Title: Protein content of primary human brain pericytes 24 hours after SARS-CoV-2 exposure (rows 1–382 of 6501)

Primary human brain pericytes from healthy cortical tissue were infected with SARS-CoV-2 (isolate USA-WI1/2020) at a multiplicity of infection of 1 and harvested 24 hours later. Pericytes line brain capillaries and contribute to blood-brain barrier integrity. Whole-cell proteins were measured by TMTpro isobaric-tag mass spectrometry.

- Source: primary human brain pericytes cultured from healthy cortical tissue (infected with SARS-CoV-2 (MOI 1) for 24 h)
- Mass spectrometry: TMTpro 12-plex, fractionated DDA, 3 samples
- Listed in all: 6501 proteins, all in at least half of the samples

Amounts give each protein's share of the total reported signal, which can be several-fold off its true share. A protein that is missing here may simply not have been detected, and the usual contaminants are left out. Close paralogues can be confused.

- AHNAK – Neuroblast differentiation-associated protein AHNAK [Q09666] — 2.6%
- VIM – Vimentin [P08670] — 1.6%
- PLEC – Plectin [Q15149] — 1.1%
- SOD2 – Superoxide dismutase [Mn], mitochondrial [P04179] — 1%
- LMNA – Prelamin-A/C [P02545] — 0.88%
- PDIA3 – Protein disulfide-isomerase A3 [P30101] — 0.84%
- GAPDH – Glyceraldehyde-3-phosphate dehydrogenase [P04406] — 0.84%
- P4HB – Protein disulfide-isomerase [P07237] — 0.75%
- NPM1 – Nucleophosmin [P06748] — 0.71%
- MYH9 – Myosin-9 [P35579] — 0.7%
- ANXA2 – Annexin A2 [P07355] — 0.68%
- HSPA5 – Endoplasmic reticulum chaperone BiP [P11021] — 0.63%
- HSP90B1 – Endoplasmin [P14625] — 0.62%
- HSPD1 – 60 kDa heat shock protein, mitochondrial [P10809] — 0.55%
- FLNA – Filamin-A [P21333] — 0.49%
- NCL – Nucleolin [P19338] — 0.48%
- HSPA9 – Stress-70 protein, mitochondrial [P38646] — 0.47%
- CALR – Calreticulin [P27797] — 0.46%
- PPIA – Peptidyl-prolyl cis-trans isomerase A [P62937] — 0.42%
- SPTAN1 – Spectrin alpha chain, non-erythrocytic 1 [Q13813] — 0.39%
- ENO1 – Alpha-enolase [P06733] — 0.39%
- PKM – Pyruvate kinase PKM [P14618] — 0.36%
- CKAP4 – Cytoskeleton-associated protein 4 [Q07065] — 0.35%
- RRBP1 – Ribosome-binding protein 1 [Q9P2E9] — 0.34%
- HSPA8 – Heat shock cognate 71 kDa protein [P11142] — 0.34%
- H4C1 – Histone H4 [P62805] — 0.34%
- ANXA1 – Annexin A1 [P04083] — 0.33%
- HNRNPA2B1 – Heterogeneous nuclear ribonucleoproteins A2/B1 [P22626] — 0.32%
- ANPEP – Aminopeptidase N [P15144] — 0.32%
- TLN1 – Talin-1 [Q9Y490] — 0.32%
- FLNC – Filamin-C [Q14315] — 0.31%
- PGK1 – Phosphoglycerate kinase 1 [P00558] — 0.31%
- TPI1 – Triosephosphate isomerase [P60174] — 0.3%
- TXN – Thioredoxin [P10599] — 0.28%
- ANXA5 – Annexin A5 [P08758] — 0.27%
- FLNB – Filamin-B [O75369] — 0.27%
- LGALS1 – Galectin-1 [P09382] — 0.27%
- LRP1 – Prolow-density lipoprotein receptor-related protein 1 [Q07954] — 0.26%
- TALDO1 – Transaldolase [P37837] — 0.26%
- ACTN4 – Alpha-actinin-4 [O43707] — 0.26%
- VCL – Vinculin [P18206] — 0.26%
- PPL – Periplakin [O60437] — 0.26%
- ATP5F1A – ATP synthase F(1) complex subunit alpha, mitochondrial [P25705] — 0.25%
- KTN1 – Kinectin [Q86UP2] — 0.24%
- ANXA6 – Annexin A6 [P08133] — 0.24%
- DYNC1H1 – Cytoplasmic dynein 1 heavy chain 1 [Q14204] — 0.23%
- TKT – Transketolase [P29401] — 0.23%
- ASPH – Aspartyl/asparaginyl beta-hydroxylase [Q12797] — 0.23%
- STIP1 – Stress-induced-phosphoprotein 1 [P31948] — 0.22%
- HSPE1 – 10 kDa heat shock protein, mitochondrial [P61604] — 0.22%
- MAP4 – Microtubule-associated protein 4 [P27816] — 0.22%
- AHNAK2 – Protein AHNAK2 [Q8IVF2] — 0.22%
- FN1 – Fibronectin [P02751] — 0.21%
- PRDX1 – Peroxiredoxin-1 [Q06830] — 0.2%
- SPTBN1 – Spectrin beta chain, non-erythrocytic 1 [Q01082] — 0.2%
- SSB – Lupus La protein [P05455] — 0.2%
- CANX – Calnexin [P27824] — 0.19%
- VCP – Transitional endoplasmic reticulum ATPase [P55072] — 0.19%
- HSP90AB1 – Heat shock protein HSP 90-beta [P08238] — 0.19%
- AKR1B1 – Aldo-keto reductase family 1 member B1 [P15121] — 0.19%
- LMNB1 – Lamin-B1 [P20700] — 0.19%
- PPIB – Peptidyl-prolyl cis-trans isomerase B [P23284] — 0.19%
- PDIA4 – Protein disulfide-isomerase A4 [P13667] — 0.18%
- HNRNPM – Heterogeneous nuclear ribonucleoprotein M [P52272] — 0.18%
- FKBP5 – Peptidyl-prolyl cis-trans isomerase FKBP5 [Q13451] — 0.18%
- EEF2 – Elongation factor 2 [P13639] — 0.18%
- CLTC – Clathrin heavy chain 1 [Q00610] — 0.18%
- MSN – Moesin [P26038] — 0.17%
- PRKCSH – Glucosidase 2 subunit beta [P14314] — 0.17%
- PRKDC – DNA-dependent protein kinase catalytic subunit [P78527] — 0.17%
- ALDOA – Fructose-bisphosphate aldolase A [P04075] — 0.17%
- MVP – Major vault protein [Q14764] — 0.17%
- LDHB – L-lactate dehydrogenase B chain [P07195] — 0.16%
- TPR – Nucleoprotein TPR [P12270] — 0.16%
- LMNB2 – Lamin-B2 [Q03252] — 0.16%
- HNRNPU – Heterogeneous nuclear ribonucleoprotein U [Q00839] — 0.16%
- H1-5 – Histone H1.5 [P16401] — 0.16%
- HADHA – Trifunctional enzyme subunit alpha, mitochondrial [P40939] — 0.16%
- HSD17B4 – Peroxisomal multifunctional enzyme type 2 [P51659] — 0.16%
- CTTN – Src substrate cortactin [Q14247] — 0.16%
- CAVIN1 – Caveolae-associated protein 1 [Q6NZI2] — 0.16%
- MX1 – Interferon-induced GTP-binding protein Mx1 [P20591] — 0.16%
- HNRNPK – Heterogeneous nuclear ribonucleoprotein K [P61978] — 0.16%
- IMMT – MICOS complex subunit MIC60 [Q16891] — 0.15%
- ATP5F1B – ATP synthase F(1) complex subunit beta, mitochondrial [P06576] — 0.15%
- HNRNPC – Heterogeneous nuclear ribonucleoproteins C1/C2 [P07910] — 0.15%
- BCAP31 – B-cell receptor-associated protein 31 [P51572] — 0.15%
- S100A10 – Protein S100-A10 [P60903] — 0.14%
- HNRNPA1 – Heterogeneous nuclear ribonucleoprotein A1 [P09651] — 0.14%
- PDIA6 – Protein disulfide-isomerase A6 [Q15084] — 0.14%
- LDHA – L-lactate dehydrogenase A chain [P00338] — 0.14%
- ACTB – Actin, cytoplasmic 1 [P60709] — 0.14%
- ITGB1 – Integrin beta-1 [P05556] — 0.14%
- RPS19 – Small ribosomal subunit protein eS19 [P39019] — 0.14%
- PARK7 – Parkinson disease protein 7 [Q99497] — 0.14%
- VDAC1 – Non-selective voltage-gated ion channel VDAC1 [P21796] — 0.14%
- IGF2R – Cation-independent mannose-6-phosphate receptor [P11717] — 0.14%
- HSPA4 – Heat shock 70 kDa protein 4 [P34932] — 0.14%
- EEF1A1 – Elongation factor 1-alpha 1 [P68104] — 0.14%
- PRDX6 – Peroxiredoxin-6 [P30041] — 0.14%
- FASN – Fatty acid synthase [P49327] — 0.13%
- HNRNPA3 – Heterogeneous nuclear ribonucleoprotein A3 [P51991] — 0.13%
- STAT1 – Signal transducer and activator of transcription 1-alpha/beta [P42224] — 0.13%
- ACSL1 – Long-chain-fatty-acid--CoA ligase 1 [P33121] — 0.13%
- ARHGDIA – Rho GDP-dissociation inhibitor 1 [P52565] — 0.13%
- TTN – Titin [Q8WZ42] — 0.13%
- HSPB1 – Heat shock protein beta-1 [P04792] — 0.13%
- UCHL1 – Ubiquitin carboxyl-terminal hydrolase isozyme L1 [P09936] — 0.13%
- EIF4G1 – Eukaryotic translation initiation factor 4 gamma 1 [Q04637] — 0.13%
- RPS2 – Small ribosomal subunit protein uS5 [P15880] — 0.13%
- ACTN1 – Alpha-actinin-1 [P12814] — 0.13%
- H2AC20 – Histone H2A type 2-C [Q16777] — 0.13%
- IQGAP1 – Ras GTPase-activating-like protein IQGAP1 [P46940] — 0.12%
- CALD1 – Caldesmon [Q05682] — 0.12%
- MAP1B – Microtubule-associated protein 1B [P46821] — 0.12%
- RCN1 – Reticulocalbin-1 [Q15293] — 0.12%
- RPS3A – Small ribosomal subunit protein eS1 [P61247] — 0.12%
- HSP90AA1 – Heat shock protein HSP 90-alpha [P07900] — 0.12%
- HNRNPAB – Heterogeneous nuclear ribonucleoprotein A/B [Q99729] — 0.12%
- NUMA1 – Nuclear mitotic apparatus protein 1 [Q14980] — 0.12%
- SOD1 – Superoxide dismutase [Cu-Zn] [P00441] — 0.12%
- CTSD – Cathepsin D [P07339] — 0.12%
- HDLBP – Vigilin [Q00341] — 0.12%
- TAGLN2 – Transgelin-2 [P37802] — 0.12%
- VAPA – Vesicle-associated membrane protein-associated protein A [Q9P0L0] — 0.11%
- HYOU1 – Hypoxia up-regulated protein 1 [Q9Y4L1] — 0.11%
- UBA1 – Ubiquitin-like modifier-activating enzyme 1 [P22314] — 0.11%
- SFPQ – Splicing factor, proline- and glutamine-rich [P23246] — 0.11%
- PLIN3 – Perilipin-3 [O60664] — 0.11%
- CCT5 – T-complex protein 1 subunit epsilon [P48643] — 0.11%
- RPN1 – Dolichyl-diphosphooligosaccharide--protein glycosyltransferase subunit 1 [P04843] — 0.11%
- HNRNPD – Heterogeneous nuclear ribonucleoprotein D0 [Q14103] — 0.11%
- PC – Pyruvate carboxylase, mitochondrial [P11498] — 0.11%
- HSPA1B – Heat shock 70 kDa protein 1B [P0DMV9] — 0.11%
- HK1 – Hexokinase-1 [P19367] — 0.11%
- CAP1 – Adenylyl cyclase-associated protein 1 [Q01518] — 0.11%
- G6PD – Glucose-6-phosphate 1-dehydrogenase [P11413] — 0.11%
- WDR1 – WD repeat-containing protein 1 [O75083] — 0.11%
- LRPAP1 – Alpha-2-macroglobulin receptor-associated protein [P30533] — 0.11%
- TXNDC5 – Thioredoxin domain-containing protein 5 [Q8NBS9] — 0.11%
- PSME1 – Proteasome activator complex subunit 1 [Q06323] — 0.11%
- ATP1A1 – Sodium/potassium-transporting ATPase subunit alpha-1 [P05023] — 0.1%
- EEF1B2 – Elongation factor 1-beta [P24534] — 0.1%
- PML – Protein PML [P29590] — 0.1%
- MATR3 – Matrin-3 [P43243] — 0.1%
- RPL6 – Large ribosomal subunit protein eL6 [Q02878] — 0.1%
- SERPINH1 – Serpin H1 [P50454] — 0.1%
- CTSB – Cathepsin B [P07858] — 0.1%
- NAMPT – Nicotinamide phosphoribosyltransferase [P43490] — 0.1%
- LASP1 – LIM and SH3 domain protein 1 [Q14847] — 0.099%
- CALU – Calumenin [O43852] — 0.099%
- YWHAZ – 14-3-3 protein zeta/delta [P63104] — 0.098%
- SND1 – Staphylococcal nuclease domain-containing protein 1 [Q7KZF4] — 0.097%
- RPL3 – Large ribosomal subunit protein uL3 [P39023] — 0.097%
- LRPPRC – Leucine-rich PPR motif-containing protein, mitochondrial [P42704] — 0.097%
- THRAP3 – Thyroid hormone receptor-associated protein 3 [Q9Y2W1] — 0.097%
- PSME2 – Proteasome activator complex subunit 2 [Q9UL46] — 0.097%
- NOLC1 – Nucleolar and coiled-body phosphoprotein 1 [Q14978] — 0.097%
- LRRC59 – Leucine-rich repeat-containing protein 59 [Q96AG4] — 0.097%
- CFL1 – Cofilin-1 [P23528] — 0.096%
- ILF3 – Interleukin enhancer-binding factor 3 [Q12906] — 0.095%
- PLOD2 – Procollagen-lysine,2-oxoglutarate 5-dioxygenase 2 [O00469] — 0.095%
- HNRNPF – Heterogeneous nuclear ribonucleoprotein F [P52597] — 0.095%
- CLIC1 – Chloride intracellular channel protein 1 [O00299] — 0.094%
- SERBP1 – SERPINE1 mRNA-binding protein 1 [Q8NC51] — 0.094%
- PGD – 6-phosphogluconate dehydrogenase, decarboxylating [P52209] — 0.093%
- RACK1 – Small ribosomal subunit protein RACK1 [P63244] — 0.093%
- RPL19 – Large ribosomal subunit protein eL19 [P84098] — 0.093%
- CCT2 – T-complex protein 1 subunit beta [P78371] — 0.092%
- MDH2 – Malate dehydrogenase, mitochondrial [P40926] — 0.092%
- EEA1 – Early endosome antigen 1 [Q15075] — 0.091%
- TRIM28 – Transcription intermediary factor 1-beta [Q13263] — 0.091%
- NT5E – 5'-nucleotidase [P21589] — 0.091%
- RPS11 – Small ribosomal subunit protein uS17 [P62280] — 0.091%
- XRCC6 – X-ray repair cross-complementing protein 6 [P12956] — 0.09%
- NONO – Non-POU domain-containing octamer-binding protein [Q15233] — 0.09%
- PYGB – Glycogen phosphorylase, brain form [P11216] — 0.09%
- HMGB1 – High mobility group protein B1 [P09429] — 0.09%
- KHSRP – Far upstream element-binding protein 2 [Q92945] — 0.09%
- GOLGB1 – Golgin subfamily B member 1 [Q14789] — 0.09%
- LAP3 – Cytosol aminopeptidase [P28838] — 0.09%
- CAV1 – Caveolin-1 [Q03135] — 0.09%
- RPS25 – Small ribosomal subunit protein eS25 [P62851] — 0.089%
- PSMD2 – 26S proteasome non-ATPase regulatory subunit 2 [Q13200] — 0.089%
- SRSF3 – Serine/arginine-rich splicing factor 3 [P84103] — 0.089%
- MYOF – Myoferlin [Q9NZM1] — 0.088%
- S100A6 – Protein S100-A6 [P06703] — 0.088%
- COX4I1 – Cytochrome c oxidase subunit 4 isoform 1, mitochondrial [P13073] — 0.087%
- ACLY – ATP-citrate synthase [P53396] — 0.087%
- TUFM – Elongation factor Tu, mitochondrial [P49411] — 0.087%
- VDAC2 – Non-selective voltage-gated ion channel VDAC2 [P45880] — 0.086%
- IFIT3 – Interferon-induced protein with tetratricopeptide repeats 3 [O14879] — 0.086%
- CD59 – CD59 glycoprotein [P13987] — 0.086%
- TOMM70 – Mitochondrial import receptor subunit TOM70 [O94826] — 0.086%
- GLG1 – Golgi apparatus protein 1 [Q92896] — 0.086%
- FUBP1 – Far upstream element-binding protein 1 [Q96AE4] — 0.085%
- RPL5 – Large ribosomal subunit protein uL18 [P46777] — 0.085%
- RPL10A – Large ribosomal subunit protein uL1 [P62906] — 0.085%
- SF3B2 – Splicing factor 3B subunit 2 [Q13435] — 0.085%
- CCT8 – T-complex protein 1 subunit theta [P50990] — 0.085%
- RPL4 – Large ribosomal subunit protein uL4 [P36578] — 0.084%
- GPI – Glucose-6-phosphate isomerase [P06744] — 0.083%
- IFI16 – Gamma-interferon-inducible protein 16 [Q16666] — 0.083%
- PFN1 – Profilin-1 [P07737] — 0.082%
- PCNA – Proliferating cell nuclear antigen [P12004] — 0.082%
- GANAB – Neutral alpha-glucosidase AB [Q14697] — 0.082%
- ADAR – Double-stranded RNA-specific adenosine deaminase [P55265] — 0.081%
- ALDH1L1 – Cytosolic 10-formyltetrahydrofolate dehydrogenase [O75891] — 0.081%
- XRCC5 – X-ray repair cross-complementing protein 5 [P13010] — 0.081%
- NPC2 – NPC intracellular cholesterol transporter 2 [P61916] — 0.08%
- RPL7 – Large ribosomal subunit protein uL30 [P18124] — 0.08%
- TCOF1 – Treacle protein [Q13428] — 0.08%
- CAPRIN1 – Caprin-1 [Q14444] — 0.079%
- EIF3A – Eukaryotic translation initiation factor 3 subunit A [Q14152] — 0.079%
- NME2 – Nucleoside diphosphate kinase B [P22392] — 0.078%
- SCP2 – Sterol carrier protein 2 [P22307] — 0.078%
- MTDH – Protein LYRIC [Q86UE4] — 0.078%
- CD44 – CD44 antigen [P16070] — 0.078%
- B2M – Beta-2-microglobulin [P61769] — 0.077%
- ERAP1 – Endoplasmic reticulum aminopeptidase 1 [Q9NZ08] — 0.076%
- KPNB1 – Importin subunit beta-1 [Q14974] — 0.076%
- GLUD1 – Glutamate dehydrogenase 1, mitochondrial [P00367] — 0.076%
- AK3 – GTP:AMP phosphotransferase AK3, mitochondrial [Q9UIJ7] — 0.076%
- HMGB2 – High mobility group protein B2 [P26583] — 0.075%
- DHX9 – ATP-dependent RNA helicase A [Q08211] — 0.075%
- CCT3 – T-complex protein 1 subunit gamma [P49368] — 0.075%
- RPS17 – Small ribosomal subunit protein eS17 [P08708] — 0.075%
- ATP5PD – ATP synthase peripheral stalk subunit d, mitochondrial [O75947] — 0.075%
- HDGF – Hepatoma-derived growth factor [P51858] — 0.075%
- FH – Fumarate hydratase, mitochondrial [P07954] — 0.075%
- EIF4B – Eukaryotic translation initiation factor 4B [P23588] — 0.074%
- IDH1 – Isocitrate dehydrogenase [NADP] cytoplasmic [O75874] — 0.074%
- TFRC – Transferrin receptor protein 1 [P02786] — 0.074%
- LAMC1 – Laminin subunit gamma-1 [P11047] — 0.073%
- NNMT – Nicotinamide N-methyltransferase [P40261] — 0.073%
- RPS3 – Small ribosomal subunit protein uS3 [P23396] — 0.073%
- CCT7 – T-complex protein 1 subunit eta [Q99832] — 0.073%
- PLS3 – Plastin-3 [P13797] — 0.073%
- UGGT1 – UDP-glucose:glycoprotein glucosyltransferase 1 [Q9NYU2] — 0.072%
- ACO2 – Aconitate hydratase, mitochondrial [Q99798] — 0.072%
- CCT4 – T-complex protein 1 subunit delta [P50991] — 0.072%
- BCLAF1 – Bcl-2-associated transcription factor 1 [Q9NYF8] — 0.072%
- EPRS1 – Bifunctional glutamate/proline--tRNA ligase [P07814] — 0.072%
- CAST – Calpastatin [P20810] — 0.072%
- RPS9 – Small ribosomal subunit protein uS4 [P46781] — 0.072%
- PHB2 – Prohibitin-2 [Q99623] — 0.071%
- GCN1 – Stalled ribosome sensor GCN1 [Q92616] — 0.071%
- TCP1 – T-complex protein 1 subunit alpha [P17987] — 0.071%
- RPL21 – Large ribosomal subunit protein eL21 [P46778] — 0.07%
- PRDX3 – Thioredoxin-dependent peroxide reductase, mitochondrial [P30048] — 0.07%
- SAMHD1 – Deoxynucleoside triphosphate triphosphohydrolase SAMHD1 [Q9Y3Z3] — 0.07%
- P4HA1 – Prolyl 4-hydroxylase subunit alpha-1 [P13674] — 0.07%
- ETFB – Electron transfer flavoprotein subunit beta [P38117] — 0.069%
- PA2G4 – Proliferation-associated protein 2G4 [Q9UQ80] — 0.069%
- CAT – Catalase [P04040] — 0.069%
- SEPTIN9 – Septin-9 [Q9UHD8] — 0.069%
- CHCHD3 – MICOS complex subunit MIC19 [Q9NX63] — 0.069%
- APOE – Apolipoprotein E [P02649] — 0.069%
- DDB1 – DNA damage-binding protein 1 [Q16531] — 0.068%
- CNN3 – Calponin-3 [Q15417] — 0.068%
- PHB1 – Prohibitin 1 [P35232] — 0.068%
- EPHX1 – Epoxide hydrolase 1 [P07099] — 0.068%
- UTRN – Utrophin [P46939] — 0.068%
- DST – Dystonin [Q03001] — 0.068%
- NIBAN2 – Protein Niban 2 [Q96TA1] — 0.068%
- MYH10 – Myosin-10 [P35580] — 0.067%
- PRDX2 – Peroxiredoxin-2 [P32119] — 0.067%
- AK2 – Adenylate kinase 2, mitochondrial [P54819] — 0.067%
- PDCD6IP – Programmed cell death 6-interacting protein [Q8WUM4] — 0.067%
- SLC25A3 – Solute carrier family 25 member 3 [Q00325] — 0.067%
- CCT6A – T-complex protein 1 subunit zeta [P40227] — 0.067%
- ERP29 – Endoplasmic reticulum resident protein 29 [P30040] — 0.067%
- COPB2 – Coatomer subunit beta' [P35606] — 0.067%
- PTGR1 – Prostaglandin reductase 1 [Q14914] — 0.067%
- IDH3A – Isocitrate dehydrogenase [NAD] subunit alpha, mitochondrial [P50213] — 0.066%
- COPA – Coatomer subunit alpha [P53621] — 0.066%
- GGT5 – Glutathione hydrolase 5 proenzyme [P36269] — 0.066%
- HADHB – Trifunctional enzyme subunit beta, mitochondrial [P55084] — 0.066%
- PSMD1 – 26S proteasome non-ATPase regulatory subunit 1 [Q99460] — 0.066%
- NUDC – Nuclear migration protein nudC [Q9Y266] — 0.066%
- FKBP3 – Peptidyl-prolyl cis-trans isomerase FKBP3 [Q00688] — 0.065%
- NPEPPS – Puromycin-sensitive aminopeptidase [P55786] — 0.065%
- RPS21 – Small ribosomal subunit protein eS21 [P63220] — 0.065%
- PDLIM1 – PDZ and LIM domain protein 1 [O00151] — 0.065%
- LGALS3 – Galectin-3 [P17931] — 0.065%
- LETM1 – Mitochondrial proton/calcium exchanger protein [O95202] — 0.065%
- DPP4 – Dipeptidyl peptidase 4 [P27487] — 0.065%
- ACAT1 – Acetyl-CoA acetyltransferase, mitochondrial [P24752] — 0.064%
- MTHFD1 – C-1-tetrahydrofolate synthase, cytoplasmic [P11586] — 0.064%
- CUL4B – Cullin-4B [Q13620] — 0.064%
- GBE1 – 1,4-alpha-glucan-branching enzyme [Q04446] — 0.063%
- COPB1 – Coatomer subunit beta [P53618] — 0.063%
- EEF1D – Elongation factor 1-delta [P29692] — 0.063%
- MYL6 – Myosin light polypeptide 6 [P60660] — 0.063%
- RPS13 – Small ribosomal subunit protein uS15 [P62277] — 0.063%
- PPA1 – Inorganic pyrophosphatase [Q15181] — 0.063%
- PSIP1 – PC4 and SFRS1-interacting protein [O75475] — 0.063%
- ATP5PO – ATP synthase peripheral stalk subunit OSCP, mitochondrial [P48047] — 0.062%
- HMGN2 – Non-histone chromosomal protein HMG-17 [P05204] — 0.062%
- SRRT – Serrate RNA effector molecule homolog [Q9BXP5] — 0.062%
- LAMB1 – Laminin subunit beta-1 [P07942] — 0.062%
- MANF – Mesencephalic astrocyte-derived neurotrophic factor [P55145] — 0.061%
- RTN4 – Reticulon-4 [Q9NQC3] — 0.061%
- S100A4 – Protein S100-A4 [P26447] — 0.061%
- GSTO1 – Glutathione S-transferase omega-1 [P78417] — 0.061%
- COL6A1 – Collagen alpha-1(VI) chain [P12109] — 0.06%
- RNF213 – E3 ubiquitin-protein ligase RNF213 [Q63HN8] — 0.06%
- UQCRB – Cytochrome b-c1 complex subunit 7 [P14927] — 0.06%
- S100A11 – Protein S100-A11 [P31949] — 0.06%
- RPL28 – Large ribosomal subunit protein eL28 [P46779] — 0.06%
- SSBP1 – Single-stranded DNA-binding protein, mitochondrial [Q04837] — 0.059%
- SNRNP70 – U1 small nuclear ribonucleoprotein 70 kDa [P08621] — 0.059%
- PARP1 – Poly [ADP-ribose] polymerase 1 [P09874] — 0.059%
- ITGAV – Integrin alpha-V [P06756] — 0.059%
- ACIN1 – Apoptotic chromatin condensation inducer in the nucleus [Q9UKV3] — 0.059%
- SEC31A – Protein transport protein Sec31A [O94979] — 0.059%
- YARS1 – Tyrosine--tRNA ligase, cytoplasmic [P54577] — 0.059%
- UQCRC2 – Cytochrome b-c1 complex subunit 2, mitochondrial [P22695] — 0.059%
- ITGA3 – Integrin alpha-3 [P26006] — 0.059%
- ADH5 – Alcohol dehydrogenase class-3 [P11766] — 0.058%
- DBI – Acyl-CoA-binding protein [P07108] — 0.058%
- RDX – Radixin [P35241] — 0.058%
- LAMA5 – Laminin subunit alpha-5 [O15230] — 0.058%
- CDC37 – Hsp90 co-chaperone Cdc37 [Q16543] — 0.058%
- ATP5F1C – ATP synthase F(1) complex subunit gamma, mitochondrial [P36542] — 0.058%
- RPL8 – Large ribosomal subunit protein uL2 [P62917] — 0.058%
- DBNL – Drebrin-like protein [Q9UJU6] — 0.058%
- EHD2 – EH domain-containing protein 2 [Q9NZN4] — 0.057%
- KRT18 – Keratin, type I cytoskeletal 18 [P05783] — 0.057%
- UBE2N – Ubiquitin-conjugating enzyme E2 N [P61088] — 0.057%
- PGAM1 – Phosphoglycerate mutase 1 [P18669] — 0.057%
- ALDH7A1 – Alpha-aminoadipic semialdehyde dehydrogenase [P49419] — 0.057%
- MAT2A – S-adenosylmethionine synthase isoform type-2 [P31153] — 0.057%
- SUB1 – Activated RNA polymerase II transcriptional coactivator p15 [P53999] — 0.057%
- TPT1 – Translationally-controlled tumor protein [P13693] — 0.057%
- PACSIN2 – Protein kinase C and casein kinase substrate in neurons protein 2 [Q9UNF0] — 0.057%
- DNAJC8 – DnaJ homolog subfamily C member 8 [O75937] — 0.057%
- EEF1G – Elongation factor 1-gamma [P26641] — 0.057%
- RPL37 – Large ribosomal subunit protein eL37 [P61927] — 0.056%
- LMAN1 – Protein ERGIC-53 [P49257] — 0.056%
- ALDH9A1 – 4-trimethylaminobutyraldehyde dehydrogenase [P49189] — 0.056%
- MAOA – Amine oxidase [flavin-containing] A [P21397] — 0.056%
- ANXA11 – Annexin A11 [P50995] — 0.056%
- PPP2R1A – Serine/threonine-protein phosphatase 2A 65 kDa regulatory subunit A alpha isoform [P30153] — 0.056%
- HMGA1 – High mobility group protein HMG-I/HMG-Y [P17096] — 0.056%
- SHMT2 – Serine hydroxymethyltransferase, mitochondrial [P34897] — 0.056%
- PITRM1 – Presequence protease, mitochondrial [Q5JRX3] — 0.056%
- G3BP1 – Ras GTPase-activating protein-binding protein 1 [Q13283] — 0.056%
- HNRNPDL – Heterogeneous nuclear ribonucleoprotein D-like [O14979] — 0.056%
- RPS5 – Small ribosomal subunit protein uS7 [P46782] — 0.056%
- ERP44 – Endoplasmic reticulum resident protein 44 [Q9BS26] — 0.056%
- RPS6 – Small ribosomal subunit protein eS6 [P62753] — 0.056%
- TNKS1BP1 – 182 kDa tankyrase-1-binding protein [Q9C0C2] — 0.056%
- CAND1 – Cullin-associated NEDD8-dissociated protein 1 [Q86VP6] — 0.055%
- MACF1 – Microtubule-actin cross-linking factor 1, isoforms 1/2/3/4/5 [Q9UPN3] — 0.055%
- KHDRBS1 – KH domain-containing, RNA-binding, signal transduction-associated protein 1 [Q07666] — 0.055%
- TFAM – Transcription factor A, mitochondrial [Q00059] — 0.055%
- GSTP1 – Glutathione S-transferase P [P09211] — 0.055%
- MX2 – Interferon-induced GTP-binding protein Mx2 [P20592] — 0.055%
- HLA-A – HLA class I histocompatibility antigen, A alpha chain [P04439] — 0.055%
- CD109 – CD109 antigen [Q6YHK3] — 0.055%
- UGDH – UDP-glucose 6-dehydrogenase [O60701] — 0.055%
- DPYSL2 – Dihydropyrimidinase-related protein 2 [Q16555] — 0.055%
- ARPC5 – Actin-related protein 2/3 complex subunit 5 [O15511] — 0.055%
- RPS4X – Small ribosomal subunit protein eS4, X isoform [P62701] — 0.055%
- UBAP2L – Ubiquitin-associated protein 2-like [Q14157] — 0.055%
- RPL12 – Large ribosomal subunit protein uL11 [P30050] — 0.055%
- RPL7A – Large ribosomal subunit protein eL8 [P62424] — 0.054%
- DECR1 – 2,4-dienoyl-CoA reductase [(3E)-enoyl-CoA-producing], mitochondrial [Q16698] — 0.054%
- SRSF1 – Serine/arginine-rich splicing factor 1 [Q07955] — 0.054%
- RPS18 – Small ribosomal subunit protein uS13 [P62269] — 0.054%
- UGP2 – UTP--glucose-1-phosphate uridylyltransferase [Q16851] — 0.054%
- PRRC2C – Protein PRRC2C [Q9Y520] — 0.053%
- MDH1 – Malate dehydrogenase, cytoplasmic [P40925] — 0.053%
- IDH2 – Isocitrate dehydrogenase [NADP], mitochondrial [P48735] — 0.053%
- RAD23B – UV excision repair protein RAD23 homolog B [P54727] — 0.053%
- ACO1 – Cytoplasmic aconitate hydratase [P21399] — 0.053%
- PSMC6 – 26S proteasome regulatory subunit 10B [P62333] — 0.053%
- SLC25A24 – Mitochondrial adenyl nucleotide antiporter SLC25A24 [Q6NUK1] — 0.052%
- RAD50 – DNA repair protein RAD50 [Q92878] — 0.052%
- PALM2AKAP2 – PALM2-AKAP2 fusion protein [Q9Y2D5] — 0.052%
- CAPZB – F-actin-capping protein subunit beta [P47756] — 0.052%

AHNAK, vimentin and plectin top the list. Mitochondrial SOD2 ranks among the most abundant proteins, next to ER chaperones and mitochondrial heat-shock proteins (HSPD1, HSPA9, HSPE1). Aminopeptidase N (ANPEP), a pericyte surface marker, also ranks high.